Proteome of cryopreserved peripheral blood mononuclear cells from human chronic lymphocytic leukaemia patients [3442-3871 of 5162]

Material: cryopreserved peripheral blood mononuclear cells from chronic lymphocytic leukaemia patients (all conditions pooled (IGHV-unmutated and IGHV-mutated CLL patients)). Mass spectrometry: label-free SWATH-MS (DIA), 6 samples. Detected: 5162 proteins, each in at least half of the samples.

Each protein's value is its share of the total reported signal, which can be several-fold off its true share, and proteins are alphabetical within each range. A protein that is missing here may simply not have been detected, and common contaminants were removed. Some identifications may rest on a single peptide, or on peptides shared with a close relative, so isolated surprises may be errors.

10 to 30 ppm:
  A2M (Alpha-2-macroglobulin)
  AAMP (Angio-associated migratory cell protein)
  ABCD1 (ATP-binding cassette sub-family D member 1)
  ABLIM1 (Actin-binding LIM protein 1)
  ACP5 (Tartrate-resistant acid phosphatase type 5)
  ADGRE5 (Adhesion G protein-coupled receptor E5)
  AFG1L (AFG1-like ATPase)
  AGO1 (Protein argonaute-1)
  AGO2 (Protein argonaute-2)
  AHCYL1 (S-adenosylhomocysteine hydrolase-like protein 1)
  AIM2 (Interferon-inducible protein AIM2)
  AK6 (Adenylate kinase isoenzyme 6)
  AKAP12 (A-kinase anchor protein 12)
  AKNA (Microtubule organization protein AKNA)
  ALG5 (Dolichyl-phosphate beta-glucosyltransferase)
  ANAPC4 (Anaphase-promoting complex subunit 4)
  ANKHD1 (Ankyrin repeat and KH domain-containing protein 1)
  ANPEP (Aminopeptidase N)
  AP1S1 (AP-1 complex subunit sigma-1A)
  AP1S3 (AP-1 complex subunit sigma-3)
  AP4S1 (AP-4 complex subunit sigma-1)
  AP5B1 (AP-5 complex subunit beta-1)
  APLF (Aprataxin and PNK-like factor)
  APOBEC3F (DNA dC->dU-editing enzyme APOBEC-3F)
  ARAF (Serine/threonine-protein kinase A-Raf)
  ARB2A (Cotranscriptional regulator ARB2A)
  ARID4A (AT-rich interactive domain-containing protein 4A)
  ARIH2 (E3 ubiquitin-protein ligase ARIH2)
  ARL2BP (ADP-ribosylation factor-like protein 2-binding protein)
  ARL5A (ADP-ribosylation factor-like protein 5A)
  ARL6IP4 (ADP-ribosylation factor-like protein 6-interacting protein 4)
  ARL8A (ADP-ribosylation factor-like protein 8A)
  ARMC6 (Armadillo repeat-containing protein 6)
  ASCC1 (Activating signal cointegrator 1 complex subunit 1)
  ASCC2 (Activating signal cointegrator 1 complex subunit 2)
  ATAD3B (ATPase family AAA domain-containing protein 3B)
  ATE1 (Arginyl-tRNA--protein transferase 1)
  ATF2 (Cyclic AMP-dependent transcription factor ATF-2)
  BID (BH3-interacting domain death agonist)
  BORCS7 (BLOC-1-related complex subunit 7)
  BRD1 (Bromodomain-containing protein 1)
  BRIX1 (Ribosome biogenesis protein BRX1 homolog)
  BYSL (Bystin)
  C15orf40 (UPF0235 protein C15orf40)
  C17orf75 (Protein Njmu-R1)
  C19orf12 (Protein C19orf12)
  C1orf167 (Uncharacterized protein C1orf167)
  C2CD5 (C2 domain-containing protein 5)
  C9orf78 (Splicing factor C9orf78)
  CALU (Calumenin)
  CASP7 (Caspase-7)
  CBX7 (Chromobox protein homolog 7)
  CC2D1A (Coiled-coil and C2 domain-containing protein 1A)
  CCDC12 (Coiled-coil domain-containing protein 12)
  CCDC51 (Mitochondrial potassium channel)
  CCDC82 (Coiled-coil domain-containing protein 82)
  CCDC97 (Coiled-coil domain-containing protein 97)
  CCNL2 (Cyclin-L2)
  CCR7 (C-C chemokine receptor type 7)
  CD79B (B-cell antigen receptor complex-associated protein beta chain)
  CDK19 (Cyclin-dependent kinase 19)
  CDK5 (Cyclin-dependent kinase 5)
  CDKN2AIPNL (CDKN2AIP N-terminal-like protein)
  CENPA (Histone H3-like centromeric protein A)
  CEP135 (Centrosomal protein of 135 kDa)
  CEP57 (Centrosomal protein of 57 kDa)
  CEP95 (Centrosomal protein of 95 kDa)
  CETN2 (Centrin-2)
  CHUK (Inhibitor of nuclear factor kappa-B kinase subunit alpha)
  CHURC1 (Protein Churchill)
  CIAO3 (Cytosolic iron-sulfur assembly component 3)
  CISD1 (CDGSH iron-sulfur domain-containing protein 1)
  CNIH4 (Protein cornichon homolog 4)
  CNN3 (Calponin-3)
  CNTRL (Centriolin)
  COG1 (Conserved oligomeric Golgi complex subunit 1)
  COG2 (Conserved oligomeric Golgi complex subunit 2)
  COMMD7 (COMM domain-containing protein 7)
  COQ3 (Ubiquinone biosynthesis O-methyltransferase, mitochondrial)
  COX11 (Cytochrome c oxidase assembly protein COX11, mitochondrial)
  CREB1 (Cyclic AMP-responsive element-binding protein 1)
  CRIP2 (Cysteine-rich protein 2)
  CRKL (Crk-like protein)
  CRTC2 (CREB-regulated transcription coactivator 2)
  CRTC3 (CREB-regulated transcription coactivator 3)
  CUL4A (Cullin-4A)
  CUSTOS (Protein CUSTOS)
  CXXC1 (CXXC-type zinc finger protein 1)
  CYB5A (Cytochrome b5)
  DDX3Y (ATP-dependent RNA helicase DDX3Y)
  DDX55 (ATP-dependent RNA helicase DDX55)
  DENR (Density-regulated protein)
  DHX57 (Putative ATP-dependent RNA helicase DHX57)
  DNAAF10 (Dynein axonemal assembly factor 10)
  DNAAF5 (Dynein axonemal assembly factor 5)
  DNTTIP1 (Deoxynucleotidyltransferase terminal-interacting protein 1)
  DSN1 (Kinetochore-associated protein DSN1 homolog)
  DUSP3 (Dual specificity protein phosphatase 3)
  DYNC1LI2 (Cytoplasmic dynein 1 light intermediate chain 2)
  EBNA1BP2 (Probable rRNA-processing protein EBP2)
  EHBP1L1 (EH domain-binding protein 1-like protein 1)
  EIF1AD (Probable RNA-binding protein EIF1AD)
  EIF2B2 (Translation initiation factor eIF2B subunit beta)
  EIPR1 (EARP and GARP complex-interacting protein 1)
  ELF2 (ETS-related transcription factor Elf-2)
  ELP2 (Elongator complex protein 2)
  ELP4 (Elongator complex protein 4)
  EMC4 (ER membrane protein complex subunit 4)
  ENOPH1 (Enolase-phosphatase E1)
  EOGT (EGF domain-specific O-linked N-acetylglucosamine transferase)
  EPB41L2 (Band 4.1-like protein 2)
  EPM2AIP1 (EPM2A-interacting protein 1)
  EPN1 (Epsin-1)
  EXOG (Nuclease EXOG, mitochondrial)
  FAM91A1 (Protein FAM91A1)
  FAM98C (Protein FAM98C)
  FBXO2 (F-box only protein 2)
  FBXO38 (F-box only protein 38)
  FCHSD2 (F-BAR and double SH3 domains protein 2)
  FCRL2 (Fc receptor-like protein 2)
  FKBP11 (Peptidyl-prolyl cis-trans isomerase FKBP11)
  FKRP (Ribitol 5-phosphate transferase FKRP)
  FNDC3A (Fibronectin type-III domain-containing protein 3A)
  FNTB (Protein farnesyltransferase subunit beta)
  FOCAD (Focadhesin)
  FOXRED1 (FAD-dependent oxidoreductase domain-containing protein 1)
  FTSJ3 (pre-rRNA 2'-O-ribose RNA methyltransferase FTSJ3)
  FUNDC2 (FUN14 domain-containing protein 2)
  FXR2 (RNA-binding protein FXR2)
  GABPB1 (GA-binding protein subunit beta-1)
  GALC (Galactocerebrosidase)
  GALT (Galactose-1-phosphate uridylyltransferase)
  GAPVD1 (GTPase-activating protein and VPS9 domain-containing protein 1)
  GLMN (Glomulin)
  GOLGA4 (Golgin subfamily A member 4)
  GPAA1 (GPI-anchor transamidase component GPAA1)
  GPR89B (Golgi pH regulator B)
  GRAP2 (GRB2-related adapter protein 2)
  GRSF1 (G-rich sequence factor 1)
  GUSB (Beta-glucuronidase)
  HACD4 (Very-long-chain (3R)-3-hydroxyacyl-CoA dehydratase 4)
  HAUS5 (HAUS augmin-like complex subunit 5)
  HAX1 (HCLS1-associated protein X-1)
  HBS1L (HBS1-like protein)
  HDAC6 (Protein deacetylase HDAC6)
  HDAC7 (Histone deacetylase 7)
  HECTD1 (E3 ubiquitin-protein ligase HECTD1)
  HELZ (Probable helicase with zinc finger domain)
  HIKESHI (Protein Hikeshi)
  HLA-DMA (HLA class II histocompatibility antigen, DM alpha chain)
  HMG20A (High mobility group protein 20A)
  HMGCS1 (Hydroxymethylglutaryl-CoA synthase, cytoplasmic)
  HP (Haptoglobin)
  HPS3 (BLOC-2 complex member HPS3)
  HPX (Hemopexin)
  HSDL1 (Inactive hydroxysteroid dehydrogenase-like protein 1)
  ICAM2 (Intercellular adhesion molecule 2)
  IDNK (Probable gluconokinase)
  IFT25 (Intraflagellar transport protein 25 homolog)
  IFT27 (Intraflagellar transport protein 27 homolog)
  IGHG2 (Immunoglobulin heavy constant gamma 2)
  INTS12 (Integrator complex subunit 12)
  IPO13 (Importin-13)
  IRF2BP1 (Interferon regulatory factor 2-binding protein 1)
  ITCH (E3 ubiquitin-protein ligase Itchy homolog)
  ITGA4 (Integrin alpha-4)
  ITGB3 (Integrin beta-3)
  JMJD1C (Probable JmjC domain-containing histone demethylation protein 2C)
  KANSL3 (KAT8 regulatory NSL complex subunit 3)
  KCTD12 (BTB/POZ domain-containing protein KCTD12)
  KDSR (3-ketodihydrosphingosine reductase)
  KHDC4 (KH homology domain-containing protein 4)
  KHDRBS2 (KH domain-containing, RNA-binding, signal transduction-associated protein 2)
  KIF13B (Kinesin-like protein KIF13B)
  KLC1 (Kinesin light chain 1)
  KPNA4 (Importin subunit alpha-3)
  LCP2 (Lymphocyte cytosolic protein 2)
  LDLRAP1 (Low density lipoprotein receptor adapter protein 1)
  LMAN2L (VIP36-like protein)
  LMBRD1 (Lysosomal cobalamin transport escort protein LMBD1)
  LPGAT1 (Acyl-CoA:lysophosphatidylglycerol acyltransferase 1)
  LSM14B (Protein LSM14 homolog B)
  LY6G6F (Lymphocyte antigen 6 complex locus protein G6f)
  LYPLA2 (Acyl-protein thioesterase 2)
  LYST (Lysosomal-trafficking regulator)
  MACROD1 (ADP-ribose glycohydrolase MACROD1)
  MAD2L1 (Mitotic spindle assembly checkpoint protein MAD2A)
  MAP2 (Microtubule-associated protein 2)
  MAPK14 (Mitogen-activated protein kinase 14)
  MARCKS (Myristoylated alanine-rich C-kinase substrate)
  MARF1 (Meiosis regulator and mRNA stability factor 1)
  MBD1 (Methyl-CpG-binding domain protein 1)
  MBD4 (Methyl-CpG-binding domain protein 4)
  MBOAT7 (Membrane-bound acylglycerophosphatidylinositol O-acyltransferase MBOAT7)
  MCL1 (Induced myeloid leukemia cell differentiation protein Mcl-1)
  MCU (Calcium uniporter protein, mitochondrial)
  MED12 (Mediator of RNA polymerase II transcription subunit 12)
  MED14 (Mediator of RNA polymerase II transcription subunit 14)
  MED18 (Mediator of RNA polymerase II transcription subunit 18)
  METTL26 (Methyltransferase-like 26)
  MFN1 (Mitofusin-1)
  MGAT2 (Alpha-1,6-mannosyl-glycoprotein 2-beta-N-acetylglucosaminyltransferase)
  MICOS13 (MICOS complex subunit MIC13)
  MIPEP (Mitochondrial intermediate peptidase)
  MLF2 (Myeloid leukemia factor 2)
  MLLT1 (Protein ENL)
  MMP9 (Matrix metalloproteinase-9)
  MOCS3 (Adenylyltransferase and sulfurtransferase MOCS3)
  MPHOSPH8 (M-phase phosphoprotein 8)
  MPIG6B (Megakaryocyte and platelet inhibitory receptor G6b)
  MRGBP (MRG/MORF4L-binding protein)
  MRM1 (rRNA methyltransferase 1, mitochondrial)
  MRM3 (rRNA methyltransferase 3, mitochondrial)
  MRNIP (MRN complex-interacting protein)
  MRPL27 (Large ribosomal subunit protein bL27m)
  MRPL48 (Large ribosomal subunit protein mL48)
  MRPS15 (Small ribosomal subunit protein uS15m)
  MRPS6 (Small ribosomal subunit protein bS6m)
  MTHFD1L (Monofunctional C1-tetrahydrofolate synthase, mitochondrial)
  MTHFR (Methylenetetrahydrofolate reductase (NADPH))
  MTMR12 (Myotubularin-related protein 12)
  MTMR3 (Phosphatidylinositol-3,5-bisphosphate 3-phosphatase MTMR3)
  MTO1 (5-taurinomethyluridine-[tRNA] synthase subunit MTO1, mitochondrial)
  MVK (Mevalonate kinase)
  MYL6B (Myosin light chain 6B)
  NBEAL2 (Neurobeachin-like protein 2)
  NCDN (Neurochondrin)
  NCK2 (Cytoplasmic protein NCK2)
  NCOA7 (Nuclear receptor coactivator 7)
  NDUFAF2 (NADH dehydrogenase [ubiquinone] 1 alpha subcomplex assembly factor 2)
  NDUFS7 (NADH dehydrogenase [ubiquinone] iron-sulfur protein 7, mitochondrial)
  NDUFV3 (NADH dehydrogenase [ubiquinone] flavoprotein 3, mitochondrial)
  NEDD1 (Protein NEDD1)
  NEDD9 (Enhancer of filamentation 1)
  NFYB (Nuclear transcription factor Y subunit beta)
  NGDN (Neuroguidin)
  NISCH (Nischarin)
  NLRC3 (NLR family CARD domain-containing protein 3)
  NOL6 (Nucleolar protein 6)
  NOL9 (Polynucleotide 5'-hydroxyl-kinase NOL9)
  NPC1 (NPC intracellular cholesterol transporter 1)
  NPRL3 (GATOR1 complex protein NPRL3)
  NT5C (5'(3')-deoxyribonucleotidase, cytosolic type)
  NT5C2 (Cytosolic purine 5'-nucleotidase)
  OCIAD2 (OCIA domain-containing protein 2)
  OPTN (Optineurin)
  ORC4 (Origin recognition complex subunit 4)
  OSBPL11 (Oxysterol-binding protein-related protein 11)
  OTULIN (Ubiquitin thioesterase otulin)
  PAK1IP1 (p21-activated protein kinase-interacting protein 1)
  PALS2 (Protein PALS2)
  PARG (Poly(ADP-ribose) glycohydrolase)
  PARL (Presenilin-associated rhomboid-like protein, mitochondrial)
  PARP10 (Protein mono-ADP-ribosyltransferase PARP10)
  PARP12 (Protein mono-ADP-ribosyltransferase PARP12)
  PARP16 (Protein mono-ADP-ribosyltransferase PARP16)
  PAXIP1 (PAX-interacting protein 1)
  PCBD2 (Pterin-4-alpha-carbinolamine dehydratase 2)
  PCID2 (PCI domain-containing protein 2)
  PCM1 (Pericentriolar material 1 protein)
  PDCL3 (Phosducin-like protein 3)
  PEX16 (Peroxisomal membrane protein PEX16)
  PEX3 (Peroxisomal biogenesis factor 3)
  PFKFB2 (6-phosphofructo-2-kinase/fructose-2,6-bisphosphatase 2)
  PHF23 (PHD finger protein 23)
  PIGBOS1 (Protein PIGBOS1)
  PIGU (GPI-anchor transamidase component PIGU)
  PIP4K2C (Phosphatidylinositol 5-phosphate 4-kinase type-2 gamma)
  PLOD3 (Multifunctional procollagen lysine hydroxylase and glycosyltransferase LH3)
  PNPO (Pyridoxine-5'-phosphate oxidase)
  POGLUT3 (Protein O-glucosyltransferase 3)
  POLB (DNA polymerase beta)
  POLD4 (DNA polymerase delta subunit 4)
  POLM (DNA-directed DNA/RNA polymerase mu)
  POLR2J (DNA-directed RNA polymerase II subunit RPB11-a)
  POLR3A (DNA-directed RNA polymerase III subunit RPC1)
  POLR3C (DNA-directed RNA polymerase III subunit RPC3)
  POLR3E (DNA-directed RNA polymerase III subunit RPC5)
  POMGNT1 (Protein O-linked-mannose beta-1,2-N-acetylglucosaminyltransferase 1)
  PON2 (Serum paraoxonase/arylesterase 2)
  PPCDC (Phosphopantothenoylcysteine decarboxylase)
  PPFIBP2 (Liprin-beta-2)
  PPTC7 (Protein phosphatase PTC7 homolog)
  PRDX2 (Peroxiredoxin-2)
  PRKCA (Protein kinase C alpha type)
  PSMG1 (Proteasome assembly chaperone 1)
  PSTPIP1 (Proline-serine-threonine phosphatase-interacting protein 1)
  PUDP (Pseudouridine-5'-phosphatase)
  PUM3 (Pumilio homolog 3)
  RAB30 (Ras-related protein Rab-30)
  RAB31 (Ras-related protein Rab-31)
  RABL2B (Rab-like protein 2B)
  RALGAPB (Ral GTPase-activating protein subunit beta)
  RANGRF (Ran guanine nucleotide release factor)
  RASSF5 (Ras association domain-containing protein 5)
  RBCK1 (RanBP-type and C3HC4-type zinc finger-containing protein 1)
  RBM19 (Probable RNA-binding protein 19)
  RBM7 (RNA-binding protein 7)
  RCN2 (Reticulocalbin-2)
  RCOR1 (REST corepressor 1)
  RCOR3 (REST corepressor 3)
  RENBP (N-acylglucosamine 2-epimerase)
  RFXAP (Regulatory factor X-associated protein)
  RGS19 (Regulator of G-protein signaling 19)
  RHEB (GTP-binding protein Rheb)
  RHOB (Rho-related GTP-binding protein RhoB)
  RIOX2 (Ribosomal oxygenase 2)
  RIPK1 (Receptor-interacting serine/threonine-protein kinase 1)
  RMDN3 (Regulator of microtubule dynamics protein 3)
  RMND5A (E3 ubiquitin-protein transferase RMND5A)
  RNASEH2B (Ribonuclease H2 subunit B)
  RNF2 (E3 ubiquitin-protein ligase RING2)
  RNF214 (RING finger protein 214)
  ROMO1 (Reactive oxygen species modulator 1)
  RPL23 (Large ribosomal subunit protein uL14)
  RPL29 (Large ribosomal subunit protein eL29)
  RPL35 (Large ribosomal subunit protein uL29)
  RPLP1 (Large ribosomal subunit protein P1)
  RPP40 (Ribonuclease P protein subunit p40)
  RPS6KA5 (Ribosomal protein S6 kinase alpha-5)
  RSL1D1 (Ribosomal L1 domain-containing protein 1)
  RTF2 (Replication termination factor 2)
  RXRB (Retinoic acid receptor RXR-beta)
  SAMD1 (Sterile alpha motif domain-containing protein 1)
  SARM1 (NAD(+) hydrolase SARM1)
  SASH3 (SAM and SH3 domain-containing protein 3)
  SCAF8 (SR-related and CTD-associated factor 8)
  SCO1 (Protein SCO1 homolog, mitochondrial)
  SCPEP1 (Retinoid-inducible serine carboxypeptidase)
  SDCBP (Syntenin-1)
  SEL1L (Protein sel-1 homolog 1)
  SEL1L3 (Protein sel-1 homolog 3)
  SELENOT (Thioredoxin reductase-like selenoprotein T)
  SENP3 (Sentrin-specific protease 3)
  SEPTIN11 (Septin-11)
  SERPINB10 (Serpin B10)
  SETDB1 (Histone-lysine N-methyltransferase SETDB1)
  SETMAR (Histone-lysine N-methyltransferase SETMAR)
  SGTB (Small glutamine-rich tetratricopeptide repeat-containing protein beta)
  SH2B2 (SH2B adapter protein 2)
  SIK3 (Serine/threonine-protein kinase SIK3)
  SLC25A40 (Mitochondrial glutathione transporter SLC25A40)
  SLC25A42 (Mitochondrial coenzyme A transporter SLC25A42)
  SMAD4 (Mothers against decapentaplegic homolog 4)
  SMARCC1 (SWI/SNF complex subunit SMARCC1)
  SMN1 (Survival motor neuron protein)
  SPIN1 (Spindlin-1)
  SRBD1 (S1 RNA-binding domain-containing protein 1)
  SSNA1 (Microtubule nucleation factor SSNA1)
  SSR3 (Translocon-associated protein subunit gamma)
  ST6GAL1 (Beta-galactoside alpha-2,6-sialyltransferase 1)
  STARD3 (StAR-related lipid transfer protein 3)
  STAT5A (Signal transducer and activator of transcription 5A)
  STAT5B (Signal transducer and activator of transcription 5B)
  STAU1 (Double-stranded RNA-binding protein Staufen homolog 1)
  STEEP1 (STING ER exit protein)
  STIM2 (Stromal interaction molecule 2)
  STRN4 (Striatin-4)
  STX10 (Syntaxin-10)
  STX18 (Syntaxin-18)
  STX6 (Syntaxin-6)
  SYNJ2BP (Synaptojanin-2-binding protein)
  TAF3 (Transcription initiation factor TFIID subunit 3)
  TAF5L (TAF5-like RNA polymerase II p300/CBP-associated factor-associated factor 65 kDa subunit 5L)
  TAGAP (T-cell activation Rho GTPase-activating protein)
  TAOK3 (Serine/threonine-protein kinase TAO3)
  TBC1D10A (TBC1 domain family member 10A)
  TBC1D9B (TBC1 domain family member 9B)
  TBL2 (Transducin beta-like protein 2)
  TCEAL3 (Transcription elongation factor A protein-like 3)
  TCEAL4 (Transcription elongation factor A protein-like 4)
  TDP2 (Tyrosyl-DNA phosphodiesterase 2)
  TEP1 (Telomerase protein component 1)
  TESC (Calcineurin B homologous protein 3)
  TEX264 (Testis-expressed protein 264)
  TFB2M (Dimethyladenosine transferase 2, mitochondrial)
  THTPA (Thiamine-triphosphatase)
  TLE1 (Transducin-like enhancer protein 1)
  TMEM126A (Transmembrane protein 126A)
  TMEM192 (Transmembrane protein 192)
  TMEM245 (Transmembrane protein 245)
  TMF1 (TATA element modulatory factor)
  TMSB10 (Thymosin beta-10)
  TMUB1 (Transmembrane and ubiquitin-like domain-containing protein 1)
  TNS3 (Tensin-3)
  TOR2A (Torsin-2A)
  TRAPPC2B (Trafficking protein particle complex subunit 2B)
  TRIM41 (E3 ubiquitin-protein ligase TRIM41)
  TRIP10 (Cdc42-interacting protein 4)
  TRPT1 (tRNA 2'-phosphotransferase 1)
  TRPV2 (Transient receptor potential cation channel subfamily V member 2)
  TSEN2 (tRNA-splicing endonuclease subunit Sen2)
  TSR1 (Pre-rRNA-processing protein TSR1 homolog)
  TUBB2A (Tubulin beta-2A chain)
  TUBB4A (Tubulin beta-4A chain)
  TUBB6 (Tubulin beta-6 chain)
  UBE2A (Ubiquitin-conjugating enzyme E2 A)
  UBE2J1 (Ubiquitin-conjugating enzyme E2 J1)
  UBE2L6 (Ubiquitin/ISG15-conjugating enzyme E2 L6)
  UBE2Q1 (Ubiquitin-conjugating enzyme E2 Q1)
  UBE2V2 (Ubiquitin-conjugating enzyme E2 variant 2)
  UFSP2 (Ufm1-specific protease 2)
  UNG (Uracil-DNA glycosylase)
  URI1 (Unconventional prefoldin RPB5 interactor 1)
  USF1 (Upstream stimulatory factor 1)
  UTP25 (U3 small nucleolar RNA-associated protein 25 homolog)
  VPS26C (Vacuolar protein sorting-associated protein 26C)
  VPS35L (VPS35 endosomal protein-sorting factor-like)
  VPS37B (Vacuolar protein sorting-associated protein 37B)
  VRK1 (Serine/threonine-protein kinase VRK1)
  WBP4 (WW domain-binding protein 4)
  WDR24 (GATOR2 complex protein WDR24)
  WDR59 (GATOR2 complex protein WDR59)
  WIZ (Protein Wiz)
  XIAP (E3 ubiquitin-protein ligase XIAP)
  XPC (DNA repair protein complementing XP-C cells)
  XPNPEP3 (Xaa-Pro aminopeptidase 3)
  YJU2 (Splicing factor YJU2)
  YTHDF1 (YTH domain-containing family protein 1)
  YTHDF2 (YTH domain-containing family protein 2)
  ZBP1 (Z-DNA-binding protein 1)
  ZBTB2 (Zinc finger and BTB domain-containing protein 2)
  ZBTB7A (Zinc finger and BTB domain-containing protein 7A)
  ZC3H12D (Probable ribonuclease ZC3H12D)
  ZC3HC1 (Zinc finger C3HC-type protein 1)
  ZDHHC13 (Palmitoyltransferase ZDHHC13)
  ZFP91 (E3 ubiquitin-protein ligase ZFP91)
  ZMYM2 (Zinc finger MYM-type protein 2)
  ZMYM4 (Zinc finger MYM-type protein 4)
  ZNF830 (Zinc finger protein 830)